== Aga – N(4)-(Beta-N-acetylglucosaminyl)-L-asparaginase, Rattus norvegicus ==

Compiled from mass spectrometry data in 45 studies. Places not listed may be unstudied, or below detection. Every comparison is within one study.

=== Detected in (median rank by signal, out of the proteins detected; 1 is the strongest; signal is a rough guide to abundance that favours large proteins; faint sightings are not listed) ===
NR8383 macrophages	rank 370 of 1300 (1 study)
intestinal fluid	rank 230 of 480 (1 study)
submandibular gland	rank 780 of 4700 (1 study)
C6 cells	rank 430 of 1300 (1 study)
RCS cells	rank 700 of 3400 (1 study)
lung	rank 880 of 5100 (3 studies, 630 to 1200)
skeletal muscle	rank 740 of 3400 (1 study)
kidney	rank 830 of 4000 (6 studies, 540 to 5000)
thymus	rank 820 of 3800 (1 study)
cultured neuronal cells	rank 1100 of 6300 (1 study)
NR8383 cells	rank 850 of 3700 (2 studies, 560 to 1100)
cardiomyocyte-neuron co-culture	rank 780 of 2500 (1 study)
PC12 cells	rank 1000 of 3900 (1 study)
Sertoli cells	rank 1200 of 4400 (1 study)
spleen	rank 940 of 2600 (1 study)
kidney tubules	rank 1500 of 5900 (1 study)
INS-1 cells	rank 1600 of 5000 (1 study)
liver	rank 1300 of 3400 (9 studies, middle half 980 to 1500)
testis	rank 1500 of 2900 (3 studies, 1400 to 2000)
cardiomyocytes	rank 1900 of 4700 (2 studies, 1500 to 2400)
INS-1 832/13 cells	rank 1600 of 3200 (1 study)
ovary	rank 1400 of 2400 (1 study)
bone marrow mesenchymal stromal cells	rank 2600 of 7300 (1 study)
glomerulus	rank 2400 of 6200 (1 study)
trigeminal ganglion	rank 2500 of 4800 (1 study)
spinal cord	rank 3000 of 5500 (2 studies, 2000 to 4100)
prostate	rank 2500 of 3900 (1 study)
cortical neurons	rank 3100 of 4700 (1 study)
frontal cortex	rank 3500 of 5800 (2 studies, 2500 to 4500)
primitive heart tube	rank 4400 of 7100 (1 study)
heart primordium	rank 4600 of 7200 (1 study)
INS-1E cells	rank 6800 of 10000 (1 study)

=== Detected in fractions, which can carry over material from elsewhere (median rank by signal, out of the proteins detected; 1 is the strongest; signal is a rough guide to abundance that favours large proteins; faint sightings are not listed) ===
cultured neuronal cells, culture medium	rank 400 of 2900 (1 study)

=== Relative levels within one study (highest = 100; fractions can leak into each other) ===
kidney 100, liver 77, spleen 66, lung 46, down to brain 15
kidney 100, lung 64, skeletal muscle 55, testis 22
fractions of INS-1E cells: membranes 100, whole 19, nucleus 12

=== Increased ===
3 days of differentiation vs undifferentiated myoblasts [membrane-enriched fraction of rat L6 myoblast cell line differentiated into myotubes]: 1.6-fold (n=3)
pork protein diet vs casein diet [liver of male Sprague-Dawley rats]: 2-fold (n=10)
Torin1 vs untreated, wild type [rat RCS chondrosarcoma cells]: 1.5-fold (n=4)
Torin1 vs untreated, Fam134a knockout [rat RCS chondrosarcoma cells]: 1.7-fold (n=4)

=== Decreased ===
bile acid diet (1% w/w, 10 days) vs control diet [colonic epithelial cells isolated from male Wistar Munich rats]: 1.3-fold (n=5)

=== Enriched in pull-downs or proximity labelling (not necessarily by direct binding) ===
UV crosslinking vs no UV, after pacSph labelling [streptavidin pull-downs of pacSph-labelled sphingolipid-protein complexes from Sgpl1-knockout rat Ins1E cells]: 4-fold (n=4, technical repeats)

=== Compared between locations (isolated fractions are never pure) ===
defect callus with scaffold vs contralateral bone, diabetic rats, 21 days [femoral bone tissue of rats]: 1.5-fold higher (n=4)
membrane fraction vs total lysate [Rattus norvegicus INS-1E cells]: 4.3-fold higher (n=3)
kidney vs lung [Rattus norvegicus]: 2.3-fold higher (n=8, technical repeats)
kidney vs liver [Rattus norvegicus]: 1.5-fold higher (n=3)
liver vs brain [Rattus norvegicus]: 4.5-fold higher (n=8, technical repeats)
lung vs kidney [Rattus norvegicus]: 1.7-fold lower (n=4)
leg muscle vs kidney [Rattus norvegicus]: 1.7-fold lower (n=4)
testis vs liver, both fresh frozen [Rattus norvegicus]: 1.8-fold lower (n=4)
testis vs kidney [Rattus norvegicus]: 4.5-fold lower (n=4)